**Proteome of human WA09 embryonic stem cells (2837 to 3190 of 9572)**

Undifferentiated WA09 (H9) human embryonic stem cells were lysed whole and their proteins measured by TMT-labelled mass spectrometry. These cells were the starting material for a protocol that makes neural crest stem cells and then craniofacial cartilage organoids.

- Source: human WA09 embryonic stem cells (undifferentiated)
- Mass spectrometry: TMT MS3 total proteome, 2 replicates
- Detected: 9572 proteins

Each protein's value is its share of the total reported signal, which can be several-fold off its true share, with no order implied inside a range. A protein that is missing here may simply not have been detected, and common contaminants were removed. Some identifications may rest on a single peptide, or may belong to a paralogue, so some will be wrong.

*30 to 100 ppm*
Alpha- and gamma-adaptin-binding protein p34 (AAGAB) [Q6PD74]; Mth938 domain-containing protein (AAMDC) [Q9H7C9]; Protein AAR2 homolog (AAR2) [Q9Y312]; Iron-sulfur clusters transporter ABCB7, mitochondrial (ABCB7) [O75027]; ATP-binding cassette sub-family F member 3 (ABCF3) [Q9NUQ8]; Isobutyryl-CoA dehydrogenase, mitochondrial (ACAD8) [Q9UKU7]; Complex I assembly factor ACAD9, mitochondrial (ACAD9) [Q9H845]; Acyl-CoA-binding domain-containing protein 7 (ACBD7) [Q8N6N7]; Lysosomal acid phosphatase (ACP2) [P11117]; Acetyl-coenzyme A synthetase, cytoplasmic (ACSS2) [Q9NR19]; Actin-related protein 8 (ACTR8) [Q9H981]; Cytosolic carboxypeptidase 1 (AGTPBP1) [Q9UPW5]; A-kinase anchor protein 8-like (AKAP8L) [Q9ULX6]; CD166 antigen (ALCAM) [Q13740].
Dolichyl pyrophosphate Glc1Man9GlcNAc2 alpha-1,3-glucosyltransferase (ALG8) [Q9BVK2]; Angiomotin (AMOT) [Q4VCS5]; Anaphase-promoting complex subunit 2 (ANAPC2) [Q9UJX6]; Ankyrin repeat and SAM domain-containing protein 4B (ANKS4B) [Q8N8V4]; Annexin A11 (ANXA11) [P50995]; AP-1 complex subunit beta-1 (AP1B1) [Q10567]; Adipocyte plasma membrane-associated protein (APMAP) [Q9HDC9]; Apolipoprotein E (APOE) [P02649]; DCC-interacting protein 13-alpha (APPL1) [Q9UKG1]; ADP-ribosylation factor GTPase-activating protein 3 (ARFGAP3) [Q9NP61]; Rho guanine nucleotide exchange factor 12 (ARHGEF12) [Q9NZN5]; Arylsulfatase B (ARSB) [P15848]; Activating signal cointegrator 1 complex subunit 1 (ASCC1) [Q8N9N2]; Argininosuccinate lyase (ASL) [P04424].
Outer mitochondrial transmembrane helix translocase (ATAD1) [Q8NBU5]; Atlastin-2 (ATL2) [Q8NHH9]; Sodium/potassium-transporting ATPase subunit beta-1 (ATP1B1) [P05026]; Plasma membrane calcium-transporting ATPase 1 (ATP2B1) [P20020]; Calcium-transporting ATPase type 2C member 1 (ATP2C1) [P98194]; V-type proton ATPase subunit d 1 (ATP6V0D1) [P61421]; Ataxin-7-like protein 3B (ATXN7L3B) [Q96GX2]; Barrier-to-autointegration factor (BANF1) [O75531]; Breakpoint cluster region protein (BCR) [P11274]; Myc box-dependent-interacting protein 1 (BIN1) [O00499]; Lys-63-specific deubiquitinase BRCC36 (BRCC3) [P46736]; Core-binding factor subunit beta (CBFB) [Q13951]; E3 ubiquitin-protein ligase CBL (CBL) [P22681]; Coiled-coil domain-containing protein 134 (CCDC134) [Q9H6E4].
Cyclin-H (CCNH) [P51946]; CD276 antigen (CD276) [Q5ZPR3]; Translation initiation factor eIF2 assembly protein (CDC123) [O75794]; Cell division cycle protein 20 homolog (CDC20) [Q12834]; Borealin (CDCA8) [Q53HL2]; Cyclin-dependent kinase 9 (CDK9) [P50750]; Centrosomal protein 43 (CEP43) [O95684]; Cilia- and flagella-associated protein 20 (CFAP20) [Q9Y6A4]; Rab proteins geranylgeranyltransferase component A 2 (CHML) [P26374]; Protein CLEC16A (CLEC16A) [Q2KHT3]; CAP-Gly domain-containing linker protein 2 (CLIP2) [Q9UDT6]; Coatomer subunit zeta-1 (COPZ1) [P61923]; Serine/threonine-protein phosphatase CPPED1 (CPPED1) [Q9BRF8]; Cleavage and polyadenylation specificity factor subunit 7 (CPSF7) [Q8N684].
Cyclic AMP-responsive element-binding protein 1 (CREB1) [P16220]; Adapter molecule crk (CRK) [P46108]; C-terminal-binding protein 1 (CTBP1) [Q13363]; RNA polymerase II subunit A C-terminal domain phosphatase (CTDP1) [Q9Y5B0]; CWF19-like protein 2 (CWF19L2) [Q2TBE0]; Lanosterol 14-alpha demethylase (CYP51A1) [Q16850]; Aspartate--tRNA ligase, mitochondrial (DARS2) [Q6PI48]; DDB1- and CUL4-associated factor 8 (DCAF8) [Q5TAQ9]; Dynactin subunit 4 (DCTN4) [Q9UJW0]; L-xylulose reductase (DCXR) [Q7Z4W1]; DNA damage-binding protein 2 (DDB2) [Q92466]; Deoxyribose-phosphate aldolase (DERA) [Q9Y315]; Dimethyladenosine transferase (DIMT1) [Q9UNQ2]; Disco-interacting protein 2 homolog B (DIP2B) [Q9P265].
Deoxynucleotidyltransferase terminal-interacting protein 1 (DNTTIP1) [Q9H147]; Dedicator of cytokinesis protein 6 (DOCK6) [Q96HP0]; Zinc finger protein ubi-d4 (DPF2) [Q92785]; Dipeptidyl peptidase 9 (DPP9) [Q86TI2]; tRNA-dihydrouridine(47) synthase [NAD(P)(+)]-like (DUS3L) [Q96G46]; Dual specificity protein phosphatase 12 (DUSP12) [Q9UNI6]; Protein ecdysoneless homolog (ECD) [O95905]; Enoyl-CoA delta isomerase 2 (ECI2) [O75521]; EH domain-containing protein 4 (EHD4) [Q9H223]; Eukaryotic translation initiation factor 2D (EIF2D) [P41214]; ER membrane protein complex subunit 3 (EMC3) [Q9P0I2]; Gamma-enolase (ENO2) [P09104]; Epoxide hydrolase 1 (EPHX1) [P07099]; ERO1-like protein alpha (ERO1A) [Q96HE7].
Splicing factor ESS-2 homolog (ESS2) [Q96DF8]; Exocyst complex component 6B (EXOC6B) [Q9Y2D4]; Protein FAM107B (FAM107B) [Q9H098]; Protein FAM162A (FAM162A) [Q96A26]; Protein FAM50A (FAM50A) [Q14320]; FERM, ARHGEF and pleckstrin domain-containing protein 1 (FARP1) [Q9Y4F1]; NADPH:adrenodoxin oxidoreductase, mitochondrial (FDXR) [P22570]; Ferrochelatase, mitochondrial (FECH) [P22830]; FH1/FH2 domain-containing protein 1 (FHOD1) [Q9Y613]; Peptidyl-prolyl cis-trans isomerase FKBP2 (FKBP2) [P26885]; FLYWCH family member 2 (FLYWCH2) [Q96CP2]; Formin-like protein 2 (FMNL2) [Q96PY5]; Forkhead box protein K2 (FOXK2) [Q01167]; Protein furry homolog-like (FRYL) [O94915].
GDP-fucose protein O-fucosyltransferase 4 (FUT11) [Q495W5]; Alpha-(1,6)-fucosyltransferase (FUT8) [Q9BYC5]; Large ribosomal subunit protein mL64 (GADD45GIP1) [Q8TAE8]; Lysophospholipase D GDPD1 (GDPD1) [Q8N9F7]; ATPase GET3 (GET3) [O43681]; Golgi to ER traffic protein 4 homolog (GET4) [Q7L5D6]; DNA replication complex GINS protein PSF2 (GINS2) [Q9Y248]; PDZ domain-containing protein GIPC1 (GIPC1) [O14908]; Glomulin (GLMN) [Q92990]; Glutamine synthetase (GLUL) [P15104]; GDP-mannose 4,6 dehydratase (GMDS) [O60547]; Mannose-1-phosphate guanylyltransferase regulatory subunit alpha (GMPPA) [Q96IJ6]; Mannose-1-phosphate guanylyltransferase catalytic subunit beta (GMPPB) [Q9Y5P6]; Guanine nucleotide-binding protein-like 1 (GNL1) [P36915].
G protein pathway suppressor 2 (GPS2) [Q13227]; Growth factor receptor-bound protein 10 (GRB10) [Q13322]; Glycogen synthase kinase-3 alpha (GSK3A) [P49840]; Glutathione S-transferase Mu 1 (GSTM1) [P09488]; General transcription factor IIE subunit 1 (GTF2E1) [P29083]; Histone H2B type 1-M (H2BC14) [Q99879]; 2-hydroxyacyl-CoA lyase 1 (HACL1) [Q9UJ83]; Heme-binding protein 2 (HEBP2) [Q9Y5Z4]; Adenosine 5'-monophosphoramidase HINT2 (HINT2) [Q9BX68]; High mobility group protein 20A (HMG20A) [Q9NP66]; Hydroxymethylglutaryl-CoA lyase, mitochondrial (HMGCL) [P35914]; Protein Hook homolog 3 (HOOK3) [Q86VS8]; Estradiol 17-beta-dehydrogenase 11 (HSD17B11) [Q8NBQ5]; Heat shock 70 kDa protein 13 (HSPA13) [P48723].
Isocitrate dehydrogenase [NAD] subunit beta, mitochondrial (IDH3B) [O43837]; Intraflagellar transport protein 74 homolog (IFT74) [Q96LB3]; Phosphatidylinositol 3,4,5-trisphosphate 5-phosphatase 2 (INPPL1) [O15357]; Insulin receptor (INSR) [P06213]; Integrator complex subunit 14 (INTS14) [Q96SY0]; Integrator complex subunit 6 (INTS6) [Q9UL03]; Interferon regulatory factor 2-binding protein 1 (IRF2BP1) [Q8IU81]; Iron-sulfur cluster assembly 1 homolog, mitochondrial (ISCA1) [Q9BUE6]; Iron-sulfur cluster assembly enzyme ISCU (ISCU) [Q9H1K1]; Integrin beta-5 (ITGB5) [P18084]; Influenza virus NS1A-binding protein (IVNS1ABP) [Q9Y6Y0]; Katanin p60 ATPase-containing subunit A1 (KATNA1) [O75449]; BTB/POZ domain-containing protein KCTD15 (KCTD15) [Q96SI1]; KH domain-containing, RNA-binding, signal transduction-associated protein 2 (KHDRBS2) [Q5VWX1].
Kinase D-interacting substrate of 220 kDa (KIDINS220) [Q9ULH0]; Kinesin-like protein KIF3A (KIF3A) [Q9Y496]; Glutathione S-transferase LANCL1 (LANCL1) [O43813]; La-related protein 4B (LARP4B) [Q92615]; Leucine--tRNA ligase, mitochondrial (LARS2) [Q15031]; Lysocardiolipin acyltransferase 1 (LCLAT1) [Q6UWP7]; Lipid droplet-associated hydrolase (LDAH) [Q9H6V9]; Protein lin-7 homolog A (LIN7A) [O14910]; Protein ERGIC-53 (LMAN1) [P49257]; Endoplasmic reticulum junction formation protein lunapark (LNPK) [Q9C0E8]; U6 snRNA-associated Sm-like protein LSm8 (LSM8) [O95777]; Protein LTV1 homolog (LTV1) [Q96GA3]; Tyrosine-protein kinase Lyn (LYN) [P07948]; Cation-dependent mannose-6-phosphate receptor (M6PR) [P20645].
Membrane-associated guanylate kinase, WW and PDZ domain-containing protein 1 (MAGI1) [Q96QZ7]; Dolichyl-diphosphooligosaccharide--protein glycosyltransferase subunit MAGT1 (MAGT1) [Q9H0U3]; Beta-mannosidase (MANBA) [O00462]; Microtubule-associated protein 1 light chain 3 beta (MAP1LC3B) [Q9GZQ8]; Dual specificity mitogen-activated protein kinase kinase 6 (MAP2K6) [P52564]; Mitogen-activated protein kinase kinase kinase kinase 4 (MAP4K4) [O95819]; Methyl-CpG-binding domain protein 1 (MBD1) [Q9UIS9]; Maternal embryonic leucine zipper kinase (MELK) [Q14680]; Protein MEMO1 (MEMO1) [Q9Y316]; Menin (MEN1) [O00255]; eEF1A lysine and N-terminal methyltransferase (METTL13) [Q8N6R0]; MICAL-like protein 1 (MICALL1) [Q8N3F8]; Protein MIX23 (MIX23) [Q4VC31]; Large ribosomal subunit protein bL19m (MRPL19) [P49406].
Large ribosomal subunit protein bL20m (MRPL20) [Q9BYC9]; Large ribosomal subunit protein bL21m (MRPL21) [Q7Z2W9]; Large ribosomal subunit protein bL28m (MRPL28) [Q13084]; Large ribosomal subunit protein mL38 (MRPL38) [Q96DV4]; Large ribosomal subunit protein mL63 (MRPL57) [Q9BQC6]; Small ribosomal subunit protein uS12m (MRPS12) [O15235]; Large ribosomal subunit protein mL66 (MRPS18A) [Q9NVS2]; Small ribosomal subunit protein mS23 (MRPS23) [Q9Y3D9]; Large ribosomal subunit protein mL65 (MRPS30) [Q9NP92]; Small ribosomal subunit protein bS6m (MRPS6) [P82932]; Myocardin-related transcription factor B (MRTFB) [Q9ULH7]; RNA-binding protein Musashi homolog 2 (MSI2) [Q96DH6]; Mitochondrial carrier homolog 2 (MTCH2) [Q9Y6C9]; Poly(A) RNA polymerase, mitochondrial (MTPAP) [Q9NVV4].
Mitochondrial transcription rescue factor 1 (MTRES1) [Q9P0P8]; Diphosphomevalonate decarboxylase (MVD) [P53602]; c-Myc-binding protein (MYCBP) [Q99417]; NAD(P)H-hydrate epimerase (NAXE) [Q8NCW5]; NADH dehydrogenase [ubiquinone] iron-sulfur protein 8, mitochondrial (NDUFS8) [O00217]; NADH dehydrogenase [ubiquinone] flavoprotein 3, mitochondrial (NDUFV3) [P56181]; Protein Niban 2 (NIBAN2) [Q96TA1]; Notchless protein homolog 1 (NLE1) [Q9NVX2]; Neuroligin-4, X-linked (NLGN4X) [Q8N0W4]; Glycylpeptide N-tetradecanoyltransferase 2 (NMT2) [O60551]; Nitric oxide-associated protein 1 (NOA1) [Q8NC60]; Nucleolar protein 10 (NOL10) [Q9BSC4]; U3 small nucleolar RNA-associated protein NOL7 (NOL7) [Q9UMY1]; Nucleolar protein 8 (NOL8) [Q76FK4].
Nucleolar protein 16 (NOP16) [Q9Y3C1]; Neuroplastin (NPTN) [Q9Y639]; Neuropilin-2 (NRP2) [O60462]; Histone-lysine N-methyltransferase, H3 lysine-36 specific (NSD1) [Q96L73]; Histone-lysine N-methyltransferase NSD3 (NSD3) [Q9BZ95]; Nuclear speckle splicing regulatory protein 1 (NSRP1) [Q9H0G5]; 5'-nucleotidase domain-containing protein 2 (NT5DC2) [Q9H857]; Endonuclease III-like protein 1 (NTHL1) [P78549]; Diphosphoinositol polyphosphate phosphohydrolase 1 (NUDT3) [O95989]; Diphosphoinositol polyphosphate phosphohydrolase 2 (NUDT4) [Q9NZJ9]; ADP-ribose pyrophosphatase, mitochondrial (NUDT9) [Q9BW91]; Protein numb homolog (NUMB) [P49757]; Inositol polyphosphate 5-phosphatase OCRL (OCRL) [Q01968]; Protein odr-4 homolog (ODR4) [Q5SWX8].
Prolyl 3-hydroxylase OGFOD1 (OGFOD1) [Q8N543]; Optineurin (OPTN) [Q96CV9]; Origin recognition complex subunit 4 (ORC4) [O43929]; Origin recognition complex subunit 6 (ORC6) [Q9Y5N6]; Oxysterol-binding protein-related protein 9 (OSBPL9) [Q96SU4]; Mitochondrial inner membrane protein OXA1L (OXA1L) [Q15070]; Platelet-activating factor acetylhydrolase IB subunit alpha1 (PAFAH1B3) [Q15102]; Polyadenylate-binding protein-interacting protein 1 (PAIP1) [Q9H074]; Polyadenylate-binding protein-interacting protein 2 (PAIP2) [Q9BPZ3]; Serine/threonine-protein kinase PAK 4 (PAK4) [O96013]; Protein PAXX (PAXX) [Q9BUH6]; Protein piccolo (PCLO) [Q9Y6V0]; Choline-phosphate cytidylyltransferase B (PCYT1B) [Q9Y5K3]; PITH domain-containing protein 1 (PITHD1) [Q9GZP4].
1-phosphatidylinositol 4,5-bisphosphate phosphodiesterase delta-1 (PLCD1) [P51178]; Bifunctional polynucleotide phosphatase/kinase (PNKP) [Q96T60]; GDP-fucose protein O-fucosyltransferase 2 (POFUT2) [Q9Y2G5]; DNA-directed RNA polymerase I subunit RPA2 (POLR1B) [Q9H9Y6]; DNA-directed RNA polymerases I, II, and III subunit RPABC5 (POLR2L) [P62875]; POU domain, class 5, transcription factor 1 (POU5F1) [Q01860]; Periplakin (PPL) [O60437]; Protein phosphatase 1A (PPM1A) [P35813]; Protein phosphatase 1F (PPM1F) [P49593]; Serine/threonine-protein phosphatase PP1-beta catalytic subunit (PPP1CB) [P62140]; Phostensin (PPP1R18) [Q6NYC8]; Protein phosphatase 1 regulatory subunit 21 (PPP1R21) [Q6ZMI0]; Protein phosphatase 3 catalytic subunit alpha (PPP3CA) [Q08209]; Phosphatidylinositol 3,4,5-trisphosphate-dependent Rac exchanger 1 protein (PREX1) [Q8TCU6].
5'-AMP-activated protein kinase subunit gamma-1 (PRKAG1) [P54619]; Protein kinase C alpha type (PRKCA) [P17252]; Proline-rich protein 12 (PRR12) [Q9ULL5]; Proteasome activator complex subunit 2 (PSME2) [Q9UL46]; Putative peptidyl-tRNA hydrolase PTRHD1 (PTRHD1) [Q6GMV3]; Transcriptional regulator protein Pur-beta (PURB) [Q96QR8]; PWWP domain-containing protein 2A (PWWP2A) [Q96N64]; Peroxidasin homolog (PXDN) [Q92626]; Dihydropteridine reductase (QDPR) [P09417]; Ras-related protein Rab-1B (RAB1B) [Q9H0U4]; Ras-related protein Rab-2A (RAB2A) [P61019]; Ras-related protein Rab-5B (RAB5B) [P61020]; Geranylgeranyl transferase type-2 subunit alpha (RABGGTA) [Q92696]; Ral GTPase-activating protein subunit beta (RALGAPB) [Q86X10].
Retinoblastoma-binding protein 5 (RBBP5) [Q15291]; Serine hydrolase RBBP9 (RBBP9) [O75884]; Putative RNA-binding protein 15B (RBM15B) [Q8NDT2]; RNA-binding motif, single-stranded-interacting protein 1 (RBMS1) [P29558]; Recombining binding protein suppressor of hairless (RBPJ) [Q06330]; Protein RER1 (RER1) [O15258]; Chaperone Ric-8A (RIC8A) [Q9NPQ8]; RAD50-interacting protein 1 (RINT1) [Q6NUQ1]; Ribosomal oxygenase 1 (RIOX1) [Q9H6W3]; Ribosomal protein eL22-like (RPL22L1) [Q6P5R6]; Large ribosomal subunit protein uL24 (RPL26) [P61254]; Ribonuclease P protein subunit p30 (RPP30) [P78346]; RUN and FYVE domain-containing protein 1 (RUFY1) [Q96T51]; Sarcosine dehydrogenase, mitochondrial (SARDH) [Q9UL12].
Secretory carrier-associated membrane protein 1 (SCAMP1) [O15126]; N-terminal kinase-like protein (SCYL1) [Q96KG9]; Syndecan-2 (SDC2) [P34741]; Succinate dehydrogenase assembly factor 4, mitochondrial (SDHAF4) [Q5VUM1]; Protein sel-1 homolog 1 (SEL1L) [Q9UBV2]; Probable helicase senataxin (SETX) [Q7Z333]; Sideroflexin-1 (SFXN1) [Q9H9B4]; Endophilin-B1 (SH3GLB1) [Q9Y371]; Shootin-1 (SHTN1) [A0MZ66]; Mitochondrial 2-oxoglutarate/malate carrier protein (SLC25A11) [Q02978]; Electrogenic aspartate/glutamate antiporter SLC25A12, mitochondrial (SLC25A12) [O75746]; ADP/ATP translocase 3 (SLC25A6) [P12236]; Equilibrative nucleoside transporter 1 (SLC29A1) [Q99808]; Solute carrier family 2, facilitated glucose transporter member 1 (SLC2A1) [P11166].
Choline transporter-like protein 2 (SLC44A2) [Q8IWA5]; Large neutral amino acids transporter small subunit 1 (SLC7A5) [Q01650]; Stromal membrane-associated protein 2 (SMAP2) [Q8WU79]; Telomerase-binding protein EST1A (SMG6) [Q86US8]; Small integral membrane protein 12 (SMIM12) [Q96EX1]; snRNA-activating protein complex subunit 4 (SNAPC4) [Q5SXM2]; Vacuolar-sorting protein SNF8 (SNF8) [Q96H20]; Sorting nexin-3 (SNX3) [O60493]; Transcription factor SOX-1 (SOX1) [O00570]; Sperm-associated antigen 7 (SPAG7) [O75391]; Protein Spindly (SPDL1) [Q96EA4]; Maspardin (SPG21) [Q9NZD8]; Spindlin-1 (SPIN1) [Q9Y657]; Signal recognition particle 19 kDa protein (SRP19) [P09132].
Single-stranded DNA-binding protein 3 (SSBP3) [Q9BWW4]; Serine/threonine-protein kinase 25 (STK25) [O00506]; Serine/threonine-protein kinase 4 (STK4) [Q13043]; Syntaxin-18 (STX18) [Q9P2W9]; ATP-dependent RNA helicase SUPV3L1, mitochondrial (SUPV3L1) [Q8IYB8]; Synaptophysin-like protein 1 (SYPL1) [Q16563]; Serine/threonine-protein kinase TAO1 (TAOK1) [Q7L7X3]; RISC-loading complex subunit TARBP2 (TARBP2) [Q15633]; Tax1-binding protein 3 (TAX1BP3) [O14907]; TBC1 domain family member 22A (TBC1D22A) [Q8WUA7]; TBC1 domain family member 23 (TBC1D23) [Q9NUY8]; Serine/threonine-protein kinase TBK1 (TBK1) [Q9UHD2]; Transducin beta-like protein 2 (TBL2) [Q9Y4P3]; Transcription factor 12 (TCF12) [Q99081].
Telomeric repeat-binding factor 2 (TERF2) [Q15554]; Protein TFG (TFG) [Q92734]; 52 kDa repressor of the inhibitor of the protein kinase (THAP12) [O43422]; THO complex subunit 6 (THOC6) [Q86W42]; Fructose-2,6-bisphosphatase TIGAR (TIGAR) [Q9NQ88]; Mitochondrial import inner membrane translocase subunit Tim21 (TIMM21) [Q9BVV7]; Mitochondrial import inner membrane translocase subunit TIM50 (TIMM50) [Q3ZCQ8]; Thymidine kinase, cytosolic (TK1) [P04183]; Transducin-like enhancer protein 1 (TLE1) [Q04724]; Protein O-mannosyl-transferase TMTC3 (TMTC3) [Q6ZXV5]; Target of EGR1 protein 1 (TOE1) [Q96GM8]; DNA topoisomerase 2-binding protein 1 (TOPBP1) [Q92547]; Quinone oxidoreductase PIG3 (TP53I3) [Q53FA7]; Trafficking protein particle complex subunit 12 (TRAPPC12) [Q8WVT3].
Trafficking protein particle complex subunit 3 (TRAPPC3) [O43617]; TRIO and F-actin-binding protein (TRIOBP) [Q9H2D6]; Multifunctional methyltransferase subunit TRM112-like protein (TRMT112) [Q9UI30]; Thiosulfate:glutathione sulfurtransferase (TSTD1) [Q8NFU3]; Tubulin beta-6 chain (TUBB6) [Q9BUF5]; UDP-N-acetylhexosamine pyrophosphorylase (UAP1) [Q16222]; Ubiquilin-1 (UBQLN1) [Q9UMX0]; Ubiquitin carboxyl-terminal hydrolase isozyme L5 (UCHL5) [Q9Y5K5]; Protein unc-119 homolog B (UNC119B) [A6NIH7]; Protein unc-13 homolog B (UNC13B) [O14795]; Ubiquinol-cytochrome c reductase complex assembly factor 2 (UQCC2) [Q9BRT2]; Unhealthy ribosome biogenesis protein 2 homolog (URB2) [Q14146]; Uroporphyrinogen decarboxylase (UROD) [P06132]; rRNA-processing protein UTP23 homolog (UTP23) [Q9BRU9].
Deubiquitinating protein VCPIP1 (VCPIP1) [Q96JH7]; Vascular endothelial zinc finger 1 (VEZF1) [Q14119]; Vezatin (VEZT) [Q9HBM0]; Vacuolar protein sorting-associated protein 33A (VPS33A) [Q96AX1]; Syndetin (VPS50) [Q96JG6]; von Willebrand factor A domain-containing protein 8 (VWA8) [A3KMH1]; WW domain-containing adapter protein with coiled-coil (WAC) [Q9BTA9]; WD repeat-containing protein 46 (WDR46) [O15213]; Serine/threonine-protein kinase WNK2 (WNK2) [Q9Y3S1]; Zinc finger CCHC domain-containing protein 9 (ZCCHC9) [Q8N567]; Zinc finger FYVE domain-containing protein 26 (ZFYVE26) [Q68DK2]; Zinc finger MIZ domain-containing protein 1 (ZMIZ1) [Q9ULJ6]; Zinc finger protein 280D (ZNF280D) [Q6N043]; Zinc finger protein 512B (ZNF512B) [Q96KM6].
Zinc finger protein 521 (ZNF521) [Q96K83]; Zinc finger protein 608 (ZNF608) [Q9ULD9]; Zinc finger protein 644 (ZNF644) [Q9H582]; Zinc finger protein 787 (ZNF787) [Q6DD87].